## Ras-related protein Rab-18 (PF3D7_0807300) in Plasmodium falciparum

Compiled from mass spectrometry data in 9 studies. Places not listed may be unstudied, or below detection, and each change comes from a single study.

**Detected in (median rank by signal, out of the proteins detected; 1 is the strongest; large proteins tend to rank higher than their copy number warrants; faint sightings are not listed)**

• gametocytes | #98 of 4300 (1 study)
• cultured cells | #170 of 3500 (3 studies, 110 to 240)
• stage V gametocytes | #250 of 2300 (1 study)
• asexual blood stage (Plasmodium falciparum with Homo sapiens) | #420 of 5900 (1 study)
• cultured cells (Plasmodium falciparum with Homo sapiens) | #810 of 2500 (1 study)

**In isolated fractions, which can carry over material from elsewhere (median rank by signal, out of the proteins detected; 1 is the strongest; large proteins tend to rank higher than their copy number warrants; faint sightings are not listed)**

• gametocytes, 25-35% sucrose fraction | #120 of 1600 (1 study)
• gametocytes, 35-45% sucrose fraction | #210 of 1700 (1 study)
• gametocytes, 45-60% sucrose fraction | #230 of 1700 (1 study)

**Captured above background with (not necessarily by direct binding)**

• GFP-trap pull-downs from nuclear extract of mixed-stage asexual Plasmodium falciparum 3D7 parasites; PHD2-GFP pull-down vs control beads: 3.3-fold (n=4)
• GFP-trap pull-downs from nuclear extract of mixed-stage asexual Plasmodium falciparum 3D7 parasites; TAF1/BDP5-GFP pull-down vs control beads: 3.7-fold (n=4)
• GFP-trap pull-downs from nuclear extract of mixed-stage asexual Plasmodium falciparum 3D7 parasites; PF3D7_0306100-GFP pull-down vs control beads: 2.9-fold (n=4)
• probe pull-downs from saponin-freed Plasmodium falciparum 3D7 blood-stage parasites; probe 1590 pull-down vs DMSO control: quantified only in probe 1590 (n=3)
• probe pull-downs from saponin-freed Plasmodium falciparum 3D7 blood-stage parasites; probe 1591 pull-down vs DMSO control: quantified only in probe 1591 (n=3)